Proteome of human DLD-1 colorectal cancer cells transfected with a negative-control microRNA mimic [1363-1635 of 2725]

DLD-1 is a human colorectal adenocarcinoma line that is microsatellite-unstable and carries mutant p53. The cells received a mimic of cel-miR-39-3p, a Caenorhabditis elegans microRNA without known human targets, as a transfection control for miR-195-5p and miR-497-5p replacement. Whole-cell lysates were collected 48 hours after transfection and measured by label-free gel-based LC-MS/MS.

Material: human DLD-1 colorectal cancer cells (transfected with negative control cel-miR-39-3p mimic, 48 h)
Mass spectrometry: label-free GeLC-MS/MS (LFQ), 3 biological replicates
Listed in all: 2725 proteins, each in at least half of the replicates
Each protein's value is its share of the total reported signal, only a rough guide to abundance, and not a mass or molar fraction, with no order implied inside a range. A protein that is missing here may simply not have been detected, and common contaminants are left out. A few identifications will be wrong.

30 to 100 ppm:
AASDHPPT; ABHD10; ABHD11; ACO1; ACOT1/ACOT2; ACOT9; ACOX1; ACSL4; ADNP; ADRM1; AIP.
AK3; ANP32E; AP1B1; AP1G1; AP3B1; ARFGAP1; ARHGEF1; ARHGEF16; ARL6IP1; ARPC5L; ATP2B1/ATP2B4.
ATP5F1D; ATP6V1E1/ATP6V1E2; BCAR1; BCAT2; BLMH; BMS1; BTF3L4; BYSL; CAMK2D; CASP3; CBX5.
CCDC51; CD81; CHTOP; CLNS1A; COPS2; COPS3; COPS5; COPZ1; CORO1A; CPT1A; CRK.
CRNKL1; CRYBG1; CSNK1A1/CSNK1A1L; CSNK2A2; CSTF3; CTBP1; CTSB; DCAF13; DCPS; DDRGK1; DECR1.
DNAJC3; DNAJC9; DNTTIP2; DSTN; ECHDC1; EIF2B3; EIF2B4; ELOC; ELP1; EMG1; ENAH/EVL.
ETHE1; EXOC7; EXOSC10; FAM136A; FAM162A; FAM83H; FHL2; FLOT2; GAPVD1; GATAD2A; GBE1.
GBF1; GCLC; GCLM; GFM1; GFUS; GGH; GMPR2; GNL2; GPD2; GRWD1; GSTK1.
GTF2F1; H1-0; H1-10; HACD3; HAT1; HBS1L; HDHD5; HSPA14; HSPA4L; HTATIP2; IFT25.
IGBP1; IGF2R; IL18; ILKAP; IMPDH1; IST1; ITPR3; JPT2; KDM1A; KIF21A; KIF2A/KIF2B.
KPNA3; KRR1; LARP4; LBR; LIG1; LIN7C/LIN7A/LIN7B; LRBA; LRPAP1; LSR; LUC7L3; LYPLA1.
LYPLAL1; MACF1; MAP1S; MAP2K1; MBNL1/MBNL3; MBOAT7; MRPL15; MRPL3; MRPL37; MRPS22; MRPS27.
MRPS9; MSH2; MTHFD2; NAPRT; NAXE; NCAPG; NCKAP1; NCLN; NCOA5; NDUFAF2; NDUFB10.
NEDD8; NEK9; NFKB1; NIT2; NLN; NOC3L; NOC4L; NPLOC4; NPM3; NSDHL; NUDCD1.
NUP107; NUP210; NUP214; NUP37; NXF1; OXA1L; OXCT1/OXCT2; P4HA2; PCYT2; PDCD10; PDE12.
PDHA1/PDHA2; PFDN6; PGP; PGRMC2; PITRM1; PLPBP; PLRG1; PLXNB2; PNO1; PNPO; POLR2A.
PPA2; PPIH; PPIL1; PPME1; PPP1R8; PPP2R1B; PPP4R2; PPP6C; PPT1; PRKAR1A; PRKAR2A.
PRPF31; PRPSAP2; PRRC1; PSMG2; PTPA; PUM1; PUS7; PXN; PYCR2; RAB18; RAB1A.
RAB8A/RAB3B/RAB3C; RAD50; RANBP3; RAVER1; RBM10; RBM17; RBM22; RDH11; RFC2; RFC3; RFC5.
RHOG/RHOJ/RHOQ; RIC8A/RIC8B; RPA1; RPL36AL/RPL36A; RPRD1B; RRP1; RRS1; S100A14; SCFD1; SCO1; SDCBP.
SEC13; SEC61B; SF3B4; SLC25A22/SLC25A18; SMAP; SMARCA4; SMARCC1; SMG1; SNRPC; SPINT2; SSR1.
ST14; STAT3; STT3B; STX7; SYMPK; TFAM; THUMPD1; TIMM44; TIMM50; TIPRL; TKFC.
TM9SF2; TM9SF4; TMCO1; TNKS1BP1; TNPO3; TRIP12; TRIP6; TRMT112; TSFM; TSNAX; TTC1.
TTN; TUBA4A; TUBG1/TUBG2; UBAP2; UBE2V1; UFL1; UHRF1; UQCRB; USP39; UTP20; VBP1.
VPS4A; VRK1; VTA1; WDR3; WDR36; WDR5; YAP1; ZFR; ZMPSTE24.